Sus scrofa XP_003354827.1 prenylcysteine oxidase 1

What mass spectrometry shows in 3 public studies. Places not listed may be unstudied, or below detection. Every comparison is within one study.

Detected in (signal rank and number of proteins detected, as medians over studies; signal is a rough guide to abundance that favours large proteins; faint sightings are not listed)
• triceps brachii muscle [no. 370 of 950 (1 study)]
• biceps femoris muscle [no. 360 of 910 (1 study)]
• skeletal muscle [no. 770 of 2100 (1 study)]
• skeletal muscle (upper arm) [no. 720 of 1600 (1 study)]
• skeletal muscle (thigh) [no. 850 of 1700 (1 study)]
• heart [no. 820 of 1300 (2 studies, 560 to 1100)]
• muscle satellite cells [no. 1200 of 2700 (1 study)]